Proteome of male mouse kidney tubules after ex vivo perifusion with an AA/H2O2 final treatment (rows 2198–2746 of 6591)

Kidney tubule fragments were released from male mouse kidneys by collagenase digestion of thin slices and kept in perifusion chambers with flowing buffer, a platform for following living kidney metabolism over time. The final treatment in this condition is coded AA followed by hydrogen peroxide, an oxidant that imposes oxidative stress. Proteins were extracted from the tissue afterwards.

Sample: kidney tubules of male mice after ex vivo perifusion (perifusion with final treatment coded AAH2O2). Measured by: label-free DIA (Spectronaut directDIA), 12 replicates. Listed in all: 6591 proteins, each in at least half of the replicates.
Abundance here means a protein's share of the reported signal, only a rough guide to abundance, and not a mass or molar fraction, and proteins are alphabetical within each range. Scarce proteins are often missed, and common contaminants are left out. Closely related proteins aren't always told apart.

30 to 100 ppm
gene_name	description
Aamdc	Mth938 domain-containing protein
Abca3	Phospholipid-transporting ATPase ABCA3
Abcf3	ATP-binding cassette sub-family F member 3
Abhd3	Phospholipase ABHD3
Abraxas2	BRISC complex subunit Abraxas 2
Acyp1	Acylphosphatase-1
Aga	N(4)-(beta-N-acetylglucosaminyl)-L-asparaginase
Ahcyl2	Putative adenosylhomocysteinase 3
Aimp1	Aminoacyl tRNA synthase complex-interacting multifunctional protein 1
Ambp	Protein AMBP
Anxa3	Annexin A3
Apoa4	Apolipoprotein A-IV
Arhgef16	Rho guanine nucleotide exchange factor 16
Arl6ip1	ADP-ribosylation factor-like protein 6-interacting protein 1
Arpin	Arpin
Asph	Aspartyl/asparaginyl beta-hydroxylase
Atl2	Atlastin-2
Atp1b3	Sodium/potassium-transporting ATPase subunit beta-3
B2m	Beta-2-microglobulin
Babam1	BRISC and BRCA1-A complex member 1
Bad	Bcl2-associated agonist of cell death
Bag1	BAG family molecular chaperone regulator 1
Bag6	Large proline-rich protein BAG6
Banf1	Barrier-to-autointegration factor
Bcs1l	Mitochondrial chaperone BCS1
Bid	BH3-interacting domain death agonist
Bnip1	Vesicle transport protein SEC20
Bola1	BolA-like protein 1
Cadm4	Cell adhesion molecule 4
Cars2	Probable cysteine--tRNA ligase, mitochondrial
Ccdc93	Coiled-coil domain-containing protein 93
Cd47	Leukocyte surface antigen CD47
Cdh2	Cadherin-2
Chil3	Chitinase-like protein 3
Chst7	Carbohydrate sulfotransferase 7
Commd10	COMM domain-containing protein 10
Commd7	COMM domain-containing protein 7
Copg2	Coatomer subunit gamma-2
Cox7a1	Cytochrome c oxidase subunit 7A1, mitochondrial
Creld2	Protein disulfide isomerase Creld2
Crocc	Rootletin
Csnk2b	Casein kinase II subunit beta
Ctbs	Di-N-acetylchitobiase
Cul2	Cullin-2
Cul3	Cullin-3
Cul5	Cullin-5
Cyp2a4	Cytochrome P450 2A4
Cyp2a5	Cytochrome P450 2A5
Cyp4a10	Cytochrome P450 4A10
Ddrgk1	DDRGK domain-containing protein 1
Derl1	Derlin-1
Dhcr7	7-dehydrocholesterol reductase
Diablo	Diablo IAP-binding mitochondrial protein
Dnaja1	DnaJ homolog subfamily A member 1
Dnajc6	Auxilin
Dpm3	Dolichol-phosphate mannosyltransferase subunit 3
Ebna1bp2	Probable rRNA-processing protein EBP2
Efhd1	EF-hand domain-containing protein D1
Eif1a/Eif1ax	Eukaryotic translation initiation factor 1A
Eif3c	Eukaryotic translation initiation factor 3 subunit C
Eif3g	Eukaryotic translation initiation factor 3 subunit G
Eif5	Eukaryotic translation initiation factor 5
Elmod2	ELMO domain-containing protein 2
Epcam	Epithelial cell adhesion molecule
Eps15	Epidermal growth factor receptor substrate 15
Ergic2	Endoplasmic reticulum-Golgi intermediate compartment protein 2
Ero1a	ERO1-like protein alpha
Exoc3l2	Exocyst complex component 3-like 2
Exoc4	Exocyst complex component 4
Fads3	Fatty acid desaturase 3
Far1	Fatty acyl-CoA reductase 1
Fasn	Fatty acid synthase
Fbn1	Fibrillin-1
Fcho2	F-BAR domain only protein 2
FRRS1	Ferric-chelate reductase 1
Fuca1	Tissue alpha-L-fucosidase
Galnt1	Polypeptide N-acetylgalactosaminyltransferase 1
Gbe1	1,4-alpha-glucan-branching enzyme
Gcat	2-amino-3-ketobutyrate coenzyme A ligase, mitochondrial
Glul	Glutamine synthetase
Gm11992	Uncharacterized protein C7orf57 homolog
Gpam	Glycerol-3-phosphate acyltransferase 1, mitochondrial
Grsf1	G-rich sequence factor 1
Gsk3a	Glycogen synthase kinase-3 alpha
H2ac21	Histone H2A type 2-B
Hccs	Holocytochrome c-type synthase
Hdac1	Histone deacetylase 1
Hnmt	Histamine N-methyltransferase
Hook3	Protein Hook homolog 3
Hsd11b1	11-beta-hydroxysteroid dehydrogenase 1
Igfbp7	Insulin-like growth factor-binding protein 7
Ilf2	Interleukin enhancer-binding factor 2
Inpp5f	Phosphatidylinositide phosphatase SAC2
Ipo7	Importin-7
Itgav	Integrin alpha-V
Itm2b	Integral membrane protein 2B
Itpr2	Inositol 1,4,5-trisphosphate-gated calcium channel ITPR2
Ivns1abp	Influenza virus NS1A-binding protein homolog
Kcnj10	ATP-sensitive inward rectifier potassium channel 10
Kcnj16	Inward rectifier potassium channel 16
Kif13b	Kinesin family member 13B
Kpna1	Importin subunit alpha-5
Lims1	LIM and senescent cell antigen-like-containing domain protein 1
Lipt2	Octanoyl-[acyl-carrier-protein]:protein N-octanoyltransferase LIPT2, mitochondrial
Lman2l	VIP36-like protein
Luc7l	Putative RNA-binding protein Luc7-like 1
Map2k6	Dual specificity mitogen-activated protein kinase kinase 6
Mapk3	Mitogen-activated protein kinase 3
Mark2	Serine/threonine-protein kinase MARK2
Meak7	MTOR-associated protein MEAK7
Mettl15	12S rRNA N(4)-cytidine methyltransferase METTL15
Mfn2	Mitofusin-2
Mif	Macrophage migration inhibitory factor
Mipep	Mitochondrial intermediate peptidase
Mmab	Corrinoid adenosyltransferase MMAB
Mrpl20	Large ribosomal subunit protein bL20m
Mrps11	Small ribosomal subunit protein uS11m
Mrps18a	Large ribosomal subunit protein mL66
Mrps2	Small ribosomal subunit protein uS2m
Mttp	Microsomal triglyceride transfer protein large subunit
Mup2	Major urinary protein 2
Myo7a	Unconventional myosin-VIIa
Nae1	NEDD8-activating enzyme E1 regulatory subunit
Napg	Gamma-soluble NSF attachment protein
Ncbp2as2	Ncbp2 antisense 2 (head to head)
Necap2	Adaptin ear-binding coat-associated protein 2
Nedd4	E3 ubiquitin-protein ligase NEDD4
Nemf	Ribosome quality control complex subunit NEMF
Nenf	Neudesin
Nisch	Nischarin
Nlrx1	NLR family member X1
Nsdhl	Sterol-4-alpha-carboxylate 3-dehydrogenase, decarboxylating
Numa1	Nuclear mitotic apparatus protein 1
Nup155	Nuclear pore complex protein Nup155
Nup98	Nuclear pore complex protein Nup98-Nup96
Ociad2	OCIA domain-containing protein 2
Osbpl10	Oxysterol-binding protein-related protein 10
P10404	MLV-related proviral Env polyprotein
Pabpc4	Polyadenylate-binding protein
Pafah1b3	Platelet-activating factor acetylhydrolase IB subunit alpha1
Palld	Palladin
Palm3	Paralemmin-3
Paqr9	Membrane progesterone receptor epsilon
Pard6b	Partitioning defective 6 homolog beta
Paxbp1	PAX3- and PAX7-binding protein 1
Pcmt1	Protein-L-isoaspartate(D-aspartate) O-methyltransferase
Pcna	Proliferating cell nuclear antigen
Pcnp	PEST proteolytic signal-containing nuclear protein
Pctp	Phosphatidylcholine transfer protein
Pex19	Peroxisomal biogenesis factor 19
Pfdn6	Prefoldin subunit 6
Phf5a	PHD finger-like domain-containing protein 5A
Pkd2	Polycystin-2
Plaa	Phospholipase A-2-activating protein
Plscr2	Phospholipid scramblase 2
Plxdc2	Plexin domain-containing protein 2
Pnpla8	Calcium-independent phospholipase A2-gamma
Pon3	Serum paraoxonase/lactonase 3
Ppid	Peptidyl-prolyl cis-trans isomerase D
Ppp1r9b	Neurabin-2
Ppp6r3	Serine/threonine-protein phosphatase 6 regulatory subunit 3
Prdx4	Peroxiredoxin-4
Prmt5	Protein arginine N-methyltransferase 5
Prpf38b	Pre-mRNA-splicing factor 38B
Prpf40a	Pre-mRNA-processing factor 40 homolog A
Psat1	Phosphoserine aminotransferase
Ptar1	Protein prenyltransferase alpha subunit repeat containing 1
Ptpra	Receptor-type tyrosine-protein phosphatase alpha
Pttg1ip	Pituitary tumor-transforming gene 1 protein-interacting protein
Rap1gds1	Rap1 GTPase-GDP dissociation stimulator 1
Rdh10	Retinol dehydrogenase 10
Reep5	Receptor expression-enhancing protein 5
Retn	Resistin
Rragd	Ras-related GTP-binding protein D
Rsl1d1	Ribosomal L1 domain-containing protein 1
Safb	Scaffold attachment factor B1
Sat2	Thialysine N-epsilon-acetyltransferase
Sec11a	Signal peptidase complex catalytic subunit SEC11A
Sec62	Translocation protein SEC62
Selenos	Selenoprotein S
Sf3b4	Splicing factor 3B subunit 4
Sf3b6	Splicing factor 3B subunit 6
Sh3bgrl	Adapter Sh3bgrl
Sirt3	NAD-dependent protein deacetylase sirtuin-3
Skic8	Superkiller complex protein 8
Slc17a1	Sodium-dependent phosphate transport protein 1
Slc25a17	Peroxisomal membrane protein PMP34
Slc25a25	Mitochondrial adenyl nucleotide antiporter SLC25A25
Slc25a40	Mitochondrial glutathione transporter SLC25A40
Slc5a1	Sodium/glucose cotransporter 1
Slc5a10	Sodium/mannose cotransporter SLC5A10
Snf8	Vacuolar-sorting protein SNF8
Snta1	Alpha-1-syntrophin
Snu13	NHP2-like protein 1
Snx7	Sorting nexin-7
Srsf10	Serine/arginine-rich splicing factor 10
Ssr4	Translocon-associated protein subunit delta
Stk24	Serine/threonine-protein kinase 24
Strn3	Striatin-3
Stx3	Syntaxin-3
Stx8	Syntaxin-8
Surf6	Surfeit locus protein 6
Tbc1d10a	TBC1 domain family member 10A
Tbcel	Tubulin-specific chaperone cofactor E-like protein
Thap4	Peroxynitrite isomerase THAP4
Timm13	Mitochondrial import inner membrane translocase subunit Tim13
Timm29	Mitochondrial import inner membrane translocase subunit Tim29
Timp3	Metalloproteinase inhibitor 3
Tiprl	TIP41-like protein
Tjp2	Tight junction protein 2
Tm9sf3	Transmembrane 9 superfamily member 3
Tmed1	Transmembrane emp24 domain-containing protein 1
Tmed2	Transmembrane emp24 domain-containing protein 2
Tmed5	Transmembrane emp24 domain-containing protein 5
Tmx3	Protein disulfide-isomerase TMX3
Top1	DNA topoisomerase 1
Tpr	Nucleoprotein TPR
Trabd	TraB domain-containing protein
Trak2	Trafficking protein, kinesin binding 2
Trip6	Thyroid receptor-interacting protein 6
Trmu	Mitochondrial tRNA-specific 2-thiouridylase 1
Ttc19	Tetratricopeptide repeat protein 19, mitochondrial
Txnrd2	Thioredoxin reductase 2, mitochondrial
Txnrd3	Thioredoxin reductase 3
Uba3	NEDD8-activating enzyme E1 catalytic subunit
Ube2r2	Ubiquitin-conjugating enzyme E2 R2
Ubqln2	Ubiquilin-2
Ubxn1	UBX domain-containing protein 1
Uck1	Uridine-cytidine kinase 1
Ugt8	2-hydroxyacylsphingosine 1-beta-galactosyltransferase
Uqcc5	Ubiquinol-cytochrome c reductase complex assembly factor 5
Vars2	Valine--tRNA ligase, mitochondrial
Vps33a	Vacuolar protein sorting-associated protein 33A
Vps45	Vacuolar protein sorting-associated protein 45
Vwa5a	von Willebrand factor A domain-containing protein 5A
Wars2	Tryptophan--tRNA ligase, mitochondrial
Washc4	WASH complex subunit 4
Wbp2	WW domain-binding protein 2
Wdr91	WD repeat-containing protein 91
Ykt6	Synaptobrevin homolog YKT6

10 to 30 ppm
gene	description
Aarsd1	Alanyl-tRNA editing protein Aarsd1
Abcd4	Lysosomal cobalamin transporter ABCD4
Abhd10	Palmitoyl-protein thioesterase ABHD10, mitochondrial
Adck2	Uncharacterized aarF domain-containing protein kinase 2
Ago2	Protein argonaute-2
Aifm2	Ferroptosis suppressor protein 1
Aimp2	Aminoacyl tRNA synthase complex-interacting multifunctional protein 2
Akr1c14	3-alpha-hydroxysteroid dehydrogenase type 1
Alcam	CD166 antigen
Amdhd2	N-acetylglucosamine-6-phosphate deacetylase
Ankrd11	Ankyrin repeat domain-containing protein 11
Antkmt	Adenine nucleotide translocase lysine N-methyltransferase
Anxa1	Annexin A1
Ap3m1	AP-3 complex subunit mu-1
Ap3s1	AP-3 complex subunit sigma-1
Apex1	DNA repair nuclease/redox regulator APEX1
Apoc1	Apolipoprotein C-I
App	Amyloid-beta precursor protein
Aprt	Adenine phosphoribosyltransferase
Arfgap2	ADP-ribosylation factor GTPase-activating protein 2
Arfgef2	Brefeldin A-inhibited guanine nucleotide-exchange protein 2
Arhgap18	Rho GTPase-activating protein 18
Arhgap24	Rho GTPase-activating protein 24
Arl2	ADP-ribosylation factor-like protein 2
Arl3	ADP-ribosylation factor-like protein 3
Aspscr1	Tether containing UBX domain for GLUT4
Atpaf2	ATP synthase mitochondrial F1 complex assembly factor 2
Atxn10	Ataxin-10
Blmh	Bleomycin hydrolase
Brk1	Protein BRICK1
Bsdc1	BSD domain-containing protein 1
Bub3	Mitotic checkpoint protein BUB3
Capn1	Calpain-1 catalytic subunit
Card6	Caspase recruitment domain family, member 6
Ccdc6	Coiled-coil domain-containing protein 6
Ccny	Cyclin-Y
Ccser2	Serine-rich coiled-coil domain-containing protein 2
Cd2ap	CD2-associated protein
Cdc37	Hsp90 co-chaperone Cdc37
Chchd4	Mitochondrial intermembrane space import and assembly protein 40
Chmp3	Charged multivesicular body protein 3
Chuk	Inhibitor of nuclear factor kappa-B kinase subunit alpha
Clcnkb	Chloride channel protein ClC-Kb
Clu	Clusterin
Coq3	Ubiquinone biosynthesis O-methyltransferase, mitochondrial
Cpne1	Copine-1
Creld1	Protein disulfide isomerase Creld1
Crk	Adapter molecule crk
Csnk1a1	Casein kinase I isoform alpha
Csnk2a1	Casein kinase II subunit alpha
Cstf2	Cleavage stimulation factor subunit 2
Ctsc	Dipeptidyl peptidase 1
Ctsh	Pro-cathepsin H
Cutc	Copper homeostasis protein cutC homolog
Cyp2d9	Cytochrome P450 2D9
Cyp2j11	Cytochrome P450, family 2, subfamily j, polypeptide 11
Dctn4	Dynactin subunit 4
Dctn6	Dynactin subunit 6
Ddx21	Nucleolar RNA helicase 2
Ddx46	Probable ATP-dependent RNA helicase DDX46
Decr2	Peroxisomal 2,4-dienoyl-CoA reductase [(3E)-enoyl-CoA-producing]
Dennd1a	DENN domain-containing protein 1A
Denr	Density-regulated protein
Dhrs11	Dehydrogenase/reductase SDR family member 11
Dhrs7	Dehydrogenase/reductase SDR family member 7
Dmd	Dystrophin
Dnajc2	DnaJ homolog subfamily C member 2
Dnajc8	DnaJ homolog subfamily C member 8
Dnph1	5-hydroxymethyl-dUMP N-hydrolase
Dpm1	Dolichol-phosphate mannosyltransferase subunit 1
Dpys	Dihydropyrimidinase
Dynlrb1	Dynein light chain roadblock-type 1
Ebp	3-beta-hydroxysteroid-Delta(8),Delta(7)-isomerase
Efhd2	EF-hand domain-containing protein D2
Egf	Pro-epidermal growth factor
Eif1	Eukaryotic translation initiation factor 1
Eif4g3	Eukaryotic translation initiation factor 4 gamma 3
Eif5b	Eukaryotic translation initiation factor 5B
Emc10	ER membrane protein complex subunit 10
Emc3	ER membrane protein complex subunit 3
Enpp1	Ectonucleotide pyrophosphatase/phosphodiesterase family member 1
Erap1	Endoplasmic reticulum aminopeptidase 1
Erg28	Ergosterol biosynthetic protein 28 homolog
Eva1a	Protein eva-1 homolog A
Exoc2	Exocyst complex component 2
Exosc10	Exosome complex component 10
Fam107b	Protein FAM107B
Fam3c	Protein FAM3C
Fam98b	Protein FAM98B
Farp1	FERM, ARHGEF and pleckstrin domain-containing protein 1
Fbp2	Fructose-1,6-bisphosphatase isozyme 2
Fcgrt	IgG receptor FcRn large subunit p51
Flcn	Folliculin
Fmn1	Formin-1
Fubp3	Far upstream element (FUSE) binding protein 3
Fut8	Alpha-(1,6)-fucosyltransferase
Gabarapl1	Gamma-aminobutyric acid receptor-associated protein-like 1
Gadd45gip1	Large ribosomal subunit protein mL64
Galnt2	Polypeptide N-acetylgalactosaminyltransferase 2
Gfpt1	Glutamine--fructose-6-phosphate aminotransferase [isomerizing] 1
Ggact	Gamma-glutamylaminecyclotransferase
Gimap4	GTPase IMAP family member 4
Gipc1	PDZ domain-containing protein GIPC1
Glod5	Glyoxalase domain-containing protein 5
Gm56451	Predicted gene, 56451
Gmds	GDP-mannose 4,6 dehydratase
Gnpat	Dihydroxyacetone phosphate acyltransferase
Golgb1	Golgin B1
Golm2	Protein GOLM2
Gosr1	Golgi SNAP receptor complex member 1
Gosr2	Golgi SNAP receptor complex member 2
Gripap1	GRIP1-associated protein 1
Hcfc1	Host cell factor 1
Hint3	Adenosine 5'-monophosphoramidase HINT3
Hip1r	Huntingtin-interacting protein 1-related protein
Hnrnph3	Heterogeneous nuclear ribonucleoprotein H3
Hspb1	Heat shock protein beta-1
Igbp1	Immunoglobulin-binding protein 1
Impdh2	Inosine-5'-monophosphate dehydrogenase 2
Insr	Insulin receptor
Kctd12	BTB/POZ domain-containing protein KCTD12
Kiaa2013	Uncharacterized protein KIAA2013
Kpna3	Importin subunit alpha-4
Kpna4	Importin subunit alpha-3
Kras	GTPase KRas
Lancl1	Glutathione S-transferase LANCL1
Lars1	Leucine--tRNA ligase, cytoplasmic
Lias	Lipoyl synthase, mitochondrial
Lin7c	Protein lin-7 homolog C
Lmbrd2	G-protein coupled receptor-associated protein LMBRD2
Lrrc19	Leucine-rich repeat-containing protein 19
Lsr	Lipolysis-stimulated lipoprotein receptor
Macf1	Microtubule-actin cross-linking factor 1, isoforms 1/2/3/4
Magi2	Membrane-associated guanylate kinase, WW and PDZ domain-containing protein 2
Map2k4	Dual specificity mitogen-activated protein kinase kinase 4
Mapk14	Mitogen-activated protein kinase 14
Mark3	MAP/microtubule affinity-regulating kinase 3
Mcu	Calcium uniporter protein, mitochondrial
Mgat2	Alpha-1,6-mannosyl-glycoprotein 2-beta-N-acetylglucosaminyltransferase
Mgst1	Microsomal glutathione S-transferase 1
Mmgt1	ER membrane protein complex subunit 5
Mocs1	Molybdenum cofactor biosynthesis protein 1
Mpi	Mannose-6-phosphate isomerase
Mprip	Myosin phosphatase Rho-interacting protein
Mroh1	Maestro heat-like repeat-containing protein family member 1
Mrpl39	Large ribosomal subunit protein mL39
Mrps18c	Small ribosomal subunit protein bS18m
Mtif2	Translation initiation factor IF-2, mitochondrial
Mtpn	Myotrophin
Mtrex	Exosome RNA helicase MTR4
Muc1	Mucin-1
Myef2	Myelin expression factor 2
Myl9	Myosin regulatory light polypeptide 9
Myo19	Unconventional myosin-XIX
Naa50	N-alpha-acetyltransferase 50
Nasp	Nuclear autoantigenic sperm protein
Ncald	Neurocalcin-delta
Nek7	Serine/threonine-protein kinase Nek7
Nes	Nestin
Nfic	Nuclear factor 1 C-type
Nhlrc3	NHL repeat-containing protein 3
Niban1	Protein Niban 1
Nmrk1	Nicotinamide riboside kinase 1
Nphs2	Podocin
Nt5c2	Cytosolic purine 5'-nucleotidase
Ntmt1	N-terminal Xaa-Pro-Lys N-methyltransferase 1
Nudcd3	NudC domain-containing protein 3
Nudt12	NAD-capped RNA hydrolase NUDT12
Nudt2	Bis(5'-nucleosyl)-tetraphosphatase [asymmetrical]
Nudt5	ADP-sugar pyrophosphatase
Nup93	Nuclear pore complex protein Nup93
Ogdhl	oxoglutarate dehydrogenase (succinyl-transferring)
Oma1	Metalloendopeptidase OMA1, mitochondrial
Osbpl1a	Oxysterol-binding protein-related protein 1
Osbpl3	Oxysterol-binding protein-related protein 3
Osbpl8	Oxysterol-binding protein-related protein 8
Otud6b	Deubiquitinase OTUD6B
Pabpn1	Polyadenylate-binding protein 2
Pacsin2	Protein kinase C and casein kinase substrate in neurons protein 2
Pacsin3	Protein kinase C and casein kinase II substrate protein 3
Pafah1b2	Platelet-activating factor acetylhydrolase IB subunit alpha2
Pak2	Serine/threonine-protein kinase PAK 2
Patl1	Protein PAT1 homolog 1
Pdp1	[Pyruvate dehydrogenase [acetyl-transferring]]-phosphatase 1, mitochondrial
Pdzrn3	E3 ubiquitin-protein ligase PDZRN3
Pelo	Protein pelota homolog
Pex16	Peroxisomal membrane protein PEX16
Pex6	Peroxisomal ATPase PEX6
Pfas	Phosphoribosylformylglycinamidine synthase
Pfdn2	Prefoldin subunit 2
Pgm2	Phosphopentomutase
Phgdh	D-3-phosphoglycerate dehydrogenase
Phpt1	14 kDa phosphohistidine phosphatase
Pi4k2a	Phosphatidylinositol 4-kinase type 2-alpha
Pik3c2a	Phosphatidylinositol 4-phosphate 3-kinase C2 domain-containing subunit alpha
Pisd	Phosphatidylserine decarboxylase proenzyme, mitochondrial
Pld3	5'-3' exonuclease PLD3
Plekhf1	Pleckstrin homology domain-containing family F member 1
Plekhg3	Pleckstrin homology domain-containing family G member 3
Plin3	Perilipin-3
Plpp3	Phospholipid phosphatase 3
Pmm2	Phosphomannomutase 2
Ppat	Amidophosphoribosyltransferase
Ppfibp1	Liprin-beta-1
Ppox	Protoporphyrinogen oxidase
Ppp1r7	Protein phosphatase 1 regulatory subunit 7
Ppp2r2a	Serine/threonine-protein phosphatase 2A 55 kDa regulatory subunit B alpha isoform
Ppp5c	Serine/threonine-protein phosphatase 5
Ppt1	Palmitoyl-protein thioesterase 1
Prkar1a	cAMP-dependent protein kinase type I-alpha regulatory subunit
Prkcd	Protein kinase C delta type
Proc	Vitamin K-dependent protein C
Prps1	Ribose-phosphate pyrophosphokinase 1
Prrc2a	Protein PRRC2A
Psmd12	26S proteasome non-ATPase regulatory subunit 12
Psmg2	Proteasome assembly chaperone 2
Psph	Phosphoserine phosphatase
Ptgds	Prostaglandin-H2 D-isomerase
Ptgs1	Prostaglandin G/H synthase 1
Ptpn11	Tyrosine-protein phosphatase non-receptor type 11
Ptrhd1	Putative peptidyl-tRNA hydrolase PTRHD1
Pts	6-pyruvoyl tetrahydrobiopterin synthase
Pvalb	Parvalbumin alpha
Q6PIU9	Uncharacterized protein FLJ45252 homolog
Qrsl1	Glutamyl-tRNA(Gln) amidotransferase subunit A, mitochondrial
Rab33b	Ras-related protein Rab-33B
Rab34	Ras-related protein Rab-34
Rab9a	Ras-related protein Rab-9A
Rabggta	Geranylgeranyl transferase type-2 subunit alpha
Ranbp2	E3 SUMO-protein ligase RanBP2
Rap1gap2	Rap1 GTPase-activating protein 2
Rap2a	Ras-related protein Rap-2a
Rbm25	RNA-binding protein 25
Rcc2	Protein RCC2
Rfc2	Replication factor C subunit 2
Rheb	GTP-binding protein Rheb
Rmnd1	Required for meiotic nuclear division protein 1 homolog
Rnf181	E3 ubiquitin-protein ligase RNF181
Rnf185	E3 ubiquitin-protein ligase RNF185
Rogdi	Protein rogdi homolog
Rps17	Small ribosomal subunit protein eS17
Rps5	Small ribosomal subunit protein uS7
Rps6ka3	Ribosomal protein S6 kinase alpha-3
S100a10	Protein S100-A10
Sae1	SUMO-activating enzyme subunit 1
Sars2	Serine--tRNA ligase, mitochondrial
Scamp1	Secretory carrier-associated membrane protein 1
Scamp4	Secretory carrier-associated membrane protein 4
Scrn3	Secernin-3
Sdhaf1	Succinate dehydrogenase assembly factor 1, mitochondrial
Sirt2	NAD-dependent protein deacetylase sirtuin-2
Sirt5	NAD-dependent protein deacylase sirtuin-5, mitochondrial
Slc19a1	Reduced folate transporter
Slc35a3	UDP-N-acetylglucosamine transporter
Slc35b2	Adenosine 3'-phospho 5'-phosphosulfate transporter 1
Slc39a7	Zinc transporter SLC39A7
Slc7a6os	Probable RNA polymerase II nuclear localization protein SLC7A6OS
Slc7a9	b(0,+)-type amino acid transporter 1
Smap2	Stromal membrane-associated protein 2
Smc3	Structural maintenance of chromosomes protein 3
Snrpd1	Small nuclear ribonucleoprotein Sm D1
Snw1	SNW domain-containing protein 1
Sorbs3	Vinexin
Stard7	StAR-related lipid transfer protein 7, mitochondrial
Sumo1	Small ubiquitin-related modifier 1
Syncrip	Heterogeneous nuclear ribonucleoprotein Q
Syngr1	Synaptogyrin-1
Szt2	KICSTOR complex protein SZT2
Tacstd2	Tumor-associated calcium signal transducer 2
Tamm41	Phosphatidate cytidylyltransferase, mitochondrial
Tars1	Threonine--tRNA ligase 1, cytoplasmic
Tax1bp3	Tax1-binding protein 3
Tcerg1	Transcription elongation regulator 1
Tes	Testin
Tex264	Testis-expressed protein 264 homolog
Thrap3	Thyroid hormone receptor-associated protein 3
Timm10b	Mitochondrial import inner membrane translocase subunit Tim10 B
Timmdc1	Complex I assembly factor TIMMDC1, mitochondrial
Tmem175	Endosomal/lysosomal proton channel TMEM175
Tmem186	Transmembrane protein 186
Tmem43	Transmembrane protein 43
Tmigd1	Transmembrane and immunoglobulin domain-containing protein 1
Tmppe	Transmembrane protein with metallophosphoesterase domain
Tnpo1	Transportin-1
Tns2	Tensin-2
Tom1	Target of Myb1 membrane trafficking protein
Tomm22	Mitochondrial import receptor subunit TOM22 homolog
Tomm34	Mitochondrial import receptor subunit TOM34
Top2b	DNA topoisomerase 2-beta
Tor1aip2	Torsin-1A-interacting protein 2
Tradd	Tumor necrosis factor receptor type 1-associated DEATH domain protein
Tram1	Translocating chain-associated membrane protein 1
Trappc13	Trafficking protein particle complex subunit 13
Trappc2l	Trafficking protein particle complex subunit 2-like protein
Trappc9	Trafficking protein particle complex subunit 9
Triobp	TRIO and F-actin-binding protein
Trmt10c	tRNA methyltransferase 10 homolog C
Uap1	UDP-N-acetylhexosamine pyrophosphorylase
Ubap2l	Ubiquitin-associated protein 2-like
Ubl3	Ubiquitin-like protein 3
Uchl5	Ubiquitin carboxyl-terminal hydrolase isozyme L5
Ufsp2	Ufm1-specific protease 2
Ugt2b34	UDP-glucuronosyltransferase
Vbp1	Prefoldin subunit 3
Vdr	Vitamin D3 receptor
Wasf2	Actin-binding protein WASF2
Wls	Protein wntless homolog
Xrcc5	X-ray repair cross-complementing protein 5
Ythdf3	YTH domain-containing family protein 3